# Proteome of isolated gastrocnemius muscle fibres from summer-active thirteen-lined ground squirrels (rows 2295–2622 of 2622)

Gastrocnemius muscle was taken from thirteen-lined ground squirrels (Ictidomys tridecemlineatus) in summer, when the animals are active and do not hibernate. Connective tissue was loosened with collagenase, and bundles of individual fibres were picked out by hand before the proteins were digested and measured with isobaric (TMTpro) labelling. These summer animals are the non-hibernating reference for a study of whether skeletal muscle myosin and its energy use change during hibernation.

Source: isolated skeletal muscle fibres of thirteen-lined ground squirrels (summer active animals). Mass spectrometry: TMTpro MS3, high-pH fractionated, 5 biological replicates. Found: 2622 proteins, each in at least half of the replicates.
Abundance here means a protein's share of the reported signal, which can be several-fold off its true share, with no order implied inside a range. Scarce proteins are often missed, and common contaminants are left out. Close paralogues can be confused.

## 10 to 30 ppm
Gene	Protein
A0A287D6W7	39S ribosomal protein L30, mitochondrial
A0A287DBD3	P-type domain-containing protein
ABCD2	ATP binding cassette subfamily D member 2
ADCK5	AarF domain containing kinase 5
ANP32B	Acidic nuclear phosphoprotein 32 family member B
ARHGEF10L	Rho guanine nucleotide exchange factor 10 like
ARMC9	LisH domain-containing protein ARMC9
ART1	NAD(P)(+)--arginine ADP-ribosyltransferase
ATP2B2	Calcium-transporting ATPase
ATP2B3	Calcium-transporting ATPase
ATP9A	Phospholipid-transporting ATPase
BRCC3	Lys-63-specific deubiquitinase
CARM1	Histone-arginine methyltransferase CARM1
CEP68	Centrosomal protein 68
CILP	Cartilage intermediate layer protein
CLCN7	Chloride channel protein
CLIC1	Chloride intracellular channel protein
COG5	Conserved oligomeric Golgi complex subunit 5
CRLF3	Cytokine receptor like factor 3
CSRP2	Cysteine and glycine rich protein 2
DCAF6	DDB1 and CUL4 associated factor 6
DHRS7B	Dehydrogenase/reductase 7B
DOCK1	Dedicator of cytokinesis 1
DUSP13	Dual specificity protein phosphatase
ECHDC1	Ethylmalonyl-CoA decarboxylase 1
EPM2A	EPM2A glucan phosphatase, laforin
EXOC7	Exocyst complex component 7
FDXR	NADPH:adrenodoxin oxidoreductase, mitochondrial
FMO2	Flavin-containing monooxygenase
FXR2	FMR1 autosomal homolog 2
G6PD	Glucose-6-phosphate 1-dehydrogenase
GAR1	H/ACA ribonucleoprotein complex subunit
GOLGB1	Golgin B1
GOLPH3L	Golgi phosphoprotein 3 like
HMGCS2	Hydroxymethylglutaryl-CoA synthase
Hmgn5	High mobility group nucleosome binding domain 5
Hnrnpa1	Heterogeneous nuclear ribonucleoprotein A1
HNRNPH3	Heterogeneous nuclear ribonucleoprotein H3
HOGA1	4-hydroxy-2-oxoglutarate aldolase, mitochondrial
HOMER3	Homer scaffold protein 3
HSDL1	Hydroxysteroid dehydrogenase like 1
I3M6C6	ADF-H domain-containing protein
KCNJ11	ATP-sensitive inward rectifier potassium channel 11
KERA	Keratocan
KIAA0408	KIAA0408 ortholog
LASP1	LIM and SH3 domain protein 1
LOC101958383	Y-box-binding protein 3-like
LOC101968888	Sepiapterin reductase
LOC101976892	Myosin-6
LYRM7	Complex III assembly factor LYRM7
MAP2K4	Mitogen-activated protein kinase kinase 4
MEF2D	Isoform of A0A287DC54, Myocyte enhancer factor 2D
MLST8	Target of rapamycin complex subunit LST8
MON2	Protein MON2 homolog
MPP7	MAGUK p55 subfamily member 7
MRPL21	Mitochondrial ribosomal protein L21
MRPL27	Mitochondrial ribosomal protein L27
MRPL54	Mitochondrial ribosomal protein L54
MYOF	Myoferlin
NANS	N-acetylneuraminate synthase
NDRG1	N-myc downstream regulated 1
NHLRC2	NHL repeat containing 2
NIBAN1	Niban apoptosis regulator 1
NSUN2	tRNA (cytosine(34)-C(5))-methyltransferase
OS9	OS9 endoplasmic reticulum lectin
PDGFRB	Platelet-derived growth factor receptor beta
PDS5A	PDS5 cohesin associated factor A
PNPLA2	Patatin like phospholipase domain containing 2
POLR2B	DNA-directed RNA polymerase subunit beta
PPP2R1B	Protein phosphatase 2 scaffold subunit Abeta
PPP2R3A	Protein phosphatase 2 regulatory subunit B''alpha
PRXL2B	Peroxiredoxin like 2B
PTER	Phosphotriesterase-related protein
RAD23B	UV excision repair protein RAD23
RAP2B	Ras-related protein Rap-2
RNF114	RING-type E3 ubiquitin transferase
SACS	Sacsin molecular chaperone
SAFB	Scaffold attachment factor B
SDC4	Syndecan
SF3A3	Splicing factor 3a subunit 3
SLC25A22	Solute carrier family 25 member 22
SLC2A4	Solute carrier family 2, facilitated glucose transporter member 4
SLC30A9	Zinc transporter 9
SNX9	Sorting nexin
SRSF4	Serine and arginine rich splicing factor 4
STK25	Serine/threonine kinase 25
STRN	Striatin
STX12	Syntaxin 12
TCERG1	Transcription elongation regulator 1
TEFM	Transcription elongation factor, mitochondrial
THBS1	Thrombospondin 1
TIMM8B	Mitochondrial import inner membrane translocase subunit
TMA7	Translation machinery-associated protein 7
TNS2	Tensin 2
TRIM28	Tripartite motif containing 28
UBL5	Ubiquitin-like protein 5
UCHL3	Ubiquitin carboxyl-terminal hydrolase
UFL1	E3 UFM1-protein ligase 1
VWA1	von Willebrand factor A domain containing 1
WDR7	WD repeat domain 7

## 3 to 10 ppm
Gene	Protein
A0A287CTB7	Ferritin
A0A287DFZ8	ANK_REP_REGION domain-containing protein
ABHD10	Abhydrolase domain containing 10
ABI1	Abl interactor 1
ACOX2	Acyl-coenzyme A oxidase
ACTR1B	Actin related protein 1B
Actr3b	Actin related protein 3B
ADCK1	AarF domain containing kinase 1
ADGRF5	Adhesion G protein-coupled receptor F5
Ado	2-aminoethanethiol dioxygenase
ADRM1	Adhesion regulating molecule 1
AGPAT2	1-acyl-sn-glycerol-3-phosphate acyltransferase
AMIGO1	Adhesion molecule with Ig like domain 1
Anp32a	Acidic nuclear phosphoprotein 32 family member A
APOB	Apolipoprotein B
ARF5	ADP-ribosylation factor
ARL8A	ADP ribosylation factor like GTPase 8A
ASB16	Ankyrin repeat and SOCS box containing 16
ASB2	Ankyrin repeat and SOCS box containing 2
ATE1	Arginyl-tRNA--protein transferase 1
ATG4B	Cysteine protease
ATP23	Mitochondrial inner membrane protease ATP23
Bcl2l1	Bcl-2-like protein 1
BCO2	Beta-carotene oxygenase 2
Bzw1	Basic leucine zipper and W2 domains 1
C19orf12	Chromosome 19 open reading frame 12
CD109	CD109 molecule
CDC123	Cell division cycle protein 123 homolog
CHD4	DNA helicase
CIAPIN1	Anamorsin
CILP2	Cartilage intermediate layer protein 2
CLINT1	Clathrin interactor 1
CNOT1	CCR4-NOT transcription complex subunit 1
CNPY2	Canopy FGF signaling regulator 2
COG4	Conserved oligomeric Golgi complex subunit 4
Col18a1	Collagen type XVIII alpha 1 chain
COL21A1	Collagen type XXI alpha 1 chain
CSTF2T	Cleavage stimulation factor subunit 2 tau variant
CYBRD1	Cytochrome b reductase 1
CYP7B1	25-hydroxycholesterol 7-alpha-hydroxylase
DDRGK1	DDRGK domain-containing protein 1
DENR	Density-regulated protein
DHX29	ATP-dependent RNA helicase DHX29
DNAJC3	DnaJ heat shock protein family (Hsp40) member C3
DOCK9	Dedicator of cytokinesis 9
Dut	Deoxyuridine 5'-triphosphate nucleotidohydrolase
ECM1	Extracellular matrix protein 1
EGFLAM	Isoform of A0A287DCM4, EGF like, fibronectin type III and laminin G domains
EMC6	ER membrane protein complex subunit 6
EMILIN2	Elastin microfibril interfacer 2
ERC1	ELKS/RAB6-interacting/CAST family member 1
ERLIN1	Erlin
FHIP1A	Family with sequence similarity 160 member A1
FMOD	Fibromodulin
FSD2	Fibronectin type III and SPRY domain containing 2
GABARAPL2	GABA type A receptor associated protein like 2
GALNS	Galactosamine (N-acetyl)-6-sulfatase
GFER	Sulfhydryl oxidase
GNAI3	G protein subunit alpha i3
GORASP2	Golgi reassembly stacking protein 2
GPX3	Glutathione peroxidase 3
Gtpbp4	Nucleolar GTP-binding protein 1
GUCY1B1	guanylate cyclase
HACL1	2-hydroxyacyl-CoA lyase 1
HERC1	HECT and RLD domain containing E3 ubiquitin protein ligase family member 1
HSPA4L	Heat shock protein family A (Hsp70) member 4 like
HTRA1	HtrA serine peptidase 1
I3M212	39S ribosomal protein L17, mitochondrial
I3N007	RRM domain-containing protein
IGFBP7	Insulin like growth factor binding protein 7
ILKAP	ILK associated serine/threonine phosphatase
INMT	Indolethylamine N-methyltransferase
ISYNA1	Inositol-3-phosphate synthase 1
ITFG1	Integrin alpha FG-GAP repeat containing 1
ITGA3	Integrin subunit alpha 3
ITGB1BP2	Integrin subunit beta 1 binding protein 2
ITPA	Inosine triphosphate pyrophosphatase
KHDRBS1	KH RNA binding domain containing, signal transduction associated 1
KHSRP	KH-type splicing regulatory protein
KRAS	KRAS proto-oncogene, GTPase
LCMT1	Leucine carboxyl methyltransferase 1
LMOD1	Leiomodin 1
LOC101956844	HLA class I histocompatibility antigen, B-7 alpha chain-like
LOC101968119	Serpin B6-like
LOC101972642	Acyl-coenzyme A thioesterase 1
LRRC47	Leucine rich repeat containing 47
LRRC8A	Leucine rich repeat containing 8 VRAC subunit A
M6PR	Mannose-6-phosphate receptor, cation dependent
MAEA	RING-type E3 ubiquitin transferase
MAGED2	MAGE family member D2
MAN2A2	Alpha-mannosidase
MAPK8	Stress-activated protein kinase JNK
MAPKAPK2	non-specific serine/threonine protein kinase
MARCKSL1	Uncharacterized LOC101964231
MICU2	Mitochondrial calcium uptake 2
MIF	Macrophage migration inhibitory factor
Mlf2	Myeloid leukemia factor 2
MOGS	Mannosyl-oligosaccharide glucosidase
MPRIP	Myosin phosphatase Rho interacting protein
MRPL1	Mitochondrial ribosomal protein L1
MRPL18	Mitochondrial ribosomal protein L18
Mrpl23	Isoform of A0A287CXE1, Mitochondrial ribosomal protein L23
MRRF	Mitochondrial ribosome recycling factor
MSRA	peptide-methionine (S)-S-oxide reductase
MTHFD2L	methenyltetrahydrofolate cyclohydrolase
MTRES1	Mitochondrial transcription rescue factor 1
MYLK4	Myosin light chain kinase family member 4
NADK2	NAD kinase 2, mitochondrial
NCKAP1	NCK associated protein 1
NDUFAF8	NADH:ubiquinone oxidoreductase complex assembly factor 8
NUDT13	NAD(+) diphosphatase
NUP107	Nuclear pore complex protein
NUP160	Nucleoporin 160
NUP62	Nucleoporin 62
NUP98	Nuclear pore complex protein Nup98-Nup96
O54762	Alpha-1-antitrypsin-like protein GS55-LT
Pcna	Proliferating cell nuclear antigen
PDAP1	PDGFA associated protein 1
PDE2A	Phosphodiesterase
PEPD	Peptidase D
PGD	6-phosphogluconate dehydrogenase, decarboxylating
PHF5A	PHD finger protein 5A
PITPNC1	Phosphatidylinositol transfer protein cytoplasmic 1
PLCD1	Phosphoinositide phospholipase C
PLCL2	Phosphoinositide phospholipase C
PLXND1	Plexin D1
PMP2	Myelin P2 protein
PNPLA4	Patatin like phospholipase domain containing 4
POLDIP2	DNA polymerase delta interacting protein 2
POLR2I	DNA-directed RNA polymerase subunit
PPM1L	Protein phosphatase, Mg2+/Mn2+ dependent 1L
PPP1CC	Serine/threonine-protein phosphatase
PRPF31	U4/U6 small nuclear ribonucleoprotein Prp31
PRUNE1	Prune exopolyphosphatase 1
PSPC1	Paraspeckle component 1
PSTK	Phosphoseryl-tRNA kinase
PTGFRN	Prostaglandin F2 receptor inhibitor
PTP4A2	Protein tyrosine phosphatase 4A2
PTPN9	Protein tyrosine phosphatase non-receptor type 9
QKI	QKI, KH domain containing RNA binding
RAB13	RAB13, member RAS oncogene family
RAB8B	RAB8B, member RAS oncogene family
RB1CC1	RB1 inducible coiled-coil 1
RBBP4	RB binding protein 4, chromatin remodeling factor
RBP7	Retinol binding protein 7
Rbx1	E3 ubiquitin-protein ligase RBX1
RCSD1	RCSD domain containing 1
RDH14	Retinol dehydrogenase 14
RILPL1	Rab interacting lysosomal protein like 1
RO60	Ro60, Y RNA binding protein
RPL37	Ribosomal protein L37
RPS6KB1	Ribosomal protein S6 kinase
SAE1	SUMO1 activating enzyme subunit 1
SEC63	SEC63 homolog, protein translocation regulator
SERINC1	Serine incorporator 1
SIRT5	NAD-dependent protein deacylase sirtuin-5, mitochondrial
SLC25A40	Mitochondrial glutathione transporter SLC25A40
SLC2A1	Solute carrier family 2, facilitated glucose transporter member 1
SLC43A2	Solute carrier family 43 member 2
SLC4A7	Anion exchange protein
SLTM	SAFB like transcription modulator
SMIM4	Small integral membrane protein 4
Snrpb2	Small nuclear ribonucleoprotein polypeptide B2
SORBS1	Isoform of A0A287CSD6, Sorbin and SH3 domain containing 1
SPCS2	Signal peptidase complex subunit 2
SPPL2A	Signal peptide peptidase like 2A
SRP54	Signal recognition particle 54 kDa protein
SRSF1	Serine/arginine-rich splicing factor 1
Srsf3	Serine and arginine rich splicing factor 3
SUN1	Sad1 and UNC84 domain containing 1
SURF1	SURF1-like protein
TACO1	Translational activator of cytochrome c oxidase 1
TAPBP	TAP binding protein
TARS2	threonine--tRNA ligase
THRAP3	Thyroid hormone receptor associated protein 3
THYN1	Thymocyte nuclear protein 1
TJP2	Tight junction protein 2
TKT	Transketolase
TMEM177	Transmembrane protein 177
TMEM33	Transmembrane protein 33
TOMM22	Mitochondrial import receptor subunit TOM22 homolog
TOMM5	Translocase of outer mitochondrial membrane 5
TRAPPC9	Trafficking protein particle complex 9
TRMT6	tRNA (adenine(58)-N(1))-methyltransferase non-catalytic subunit TRM6
TSC2	TSC complex subunit 2
TUBB4A	Tubulin beta chain
U2AF2	Splicing factor U2AF subunit
UBE4B	Ubiquitin conjugation factor E4
UQCC1	Ubiquinol-cytochrome-c reductase complex assembly factor 1
VPS18	Vacuolar protein sorting-associated protein 18 homolog
VPS26B	VPS26, retromer complex component B
VPS26C	VPS26 endosomal protein sorting factor C
WASHC5	WASH complex subunit 5
WDR77	WD repeat domain 77
XPO7	Exportin 7
ZBTB16	Zinc finger and BTB domain containing 16
Znf207	Zinc finger protein 207
ZW10	Zw10 kinetochore protein
ZZEF1	Zinc finger ZZ-type and EF-hand domain containing 1

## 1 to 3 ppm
Symbol	Description
ACAD11	Acyl-CoA dehydrogenase family member 11
APCS	Pentraxin family member
APPL1	Adaptor protein, phosphotyrosine interacting with PH domain and leucine zipper 1
CD99	CD99 antigen-like
CYP1A1	Cytochrome P450 1A
CYP4V2	Cytochrome P450 4V2
DDAH2	dimethylargininase
EXOSC6	Exosome component 6
GRN	Granulin precursor
HAX1	HCLS1-associated protein X-1
HM13	Isoform of I3M4L2, Histocompatibility minor 13
HRG	Histidine rich glycoprotein
KRT8	Keratin 8
LIN7C	Protein lin-7 homolog
LOC101966884	Eukaryotic translation initiation factor 4B pseudogene
MACF1	Microtubule actin crosslinking factor 1
MLF1	Myeloid leukemia factor 1
MRPL2	Mitochondrial ribosomal protein L2
Mrpl24	Mitochondrial ribosomal protein L24
MTIF3	Mitochondrial translational initiation factor 3
NEFH	Neurofilament heavy
NEFL	Neurofilament light
NFIB	Nuclear factor 1
PCBD2	4a-hydroxytetrahydrobiopterin dehydratase
PIN1	Peptidyl-prolyl cis-trans isomerase
PRPF6	Pre-mRNA-processing factor 6
RALY	RALY heterogeneous nuclear ribonucleoprotein
RBM14	RNA-binding protein 4
Tmem14c	Transmembrane protein 14C